Protein changes in RAB18-knockout versus wild-type human RPE1 cells

RAB18 is a small GTPase found at the endoplasmic reticulum, the cis-Golgi and lipid droplets. Loss of RAB18, of its activating complex RAB3GAP1–RAB3GAP2, or of its inactivating protein TBC1D20 causes Warburg Micro syndrome. A CRISPR-generated RAB18-null clone of the retinal pigment epithelial line RPE1 was compared with two wild-type clones by label-free proteomics of whole-cell lysates.

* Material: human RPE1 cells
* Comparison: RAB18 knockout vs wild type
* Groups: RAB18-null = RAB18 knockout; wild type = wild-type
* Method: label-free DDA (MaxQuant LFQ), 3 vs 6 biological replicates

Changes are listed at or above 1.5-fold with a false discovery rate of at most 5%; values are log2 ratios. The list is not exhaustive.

Of 2820 proteins compared, 6 were higher and 7 lower in “RAB18-null” than in “wild type”.

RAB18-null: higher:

| symbol | log2 ratio | same direction in | q |
| --- | --- | --- | --- |
| GPNMB | +1.5 | 3/3 | 0.003 |
| MAN2B1 | +1.1 | 3/3 | 0.02 |
| BCAT1 | +1.0 | 3/3 | 0.03 |
| AHNAK2 | +0.7 | 3/3 | 0.02 |
| MACROH2A1 | +0.6 | 3/3 | 0.04 |
| S100A10 | +0.6 | 3/3 | 0.05 |

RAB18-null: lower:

| gene name | log2 ratio | same direction in | q |
| --- | --- | --- | --- |
| AKR1C1 | -2.1 | 3/3 | 0.05 |
| CACNA2D1 | -1.5 | 3/3 | 0.003 |
| RPL22L1 | -1.0 | 3/3 | 0.02 |
| DYSF | -1.0 | 3/3 | 0.02 |
| SPART | -1.0 | 3/3 | 0.02 |
| JPT1 | -0.6 | 3/3 | 0.03 |

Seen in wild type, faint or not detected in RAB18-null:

| symbol | replicates detected |
| --- | --- |
| RAB18 | 5/6 |

RAB18 itself is not detected in the knockout. Spartin (SPART, also called SPG20), a reported RAB18 interactor that associates with lipid droplets, is among the few proteins with lower levels. The knockout is a single clone, so some differences could reflect clonal variation.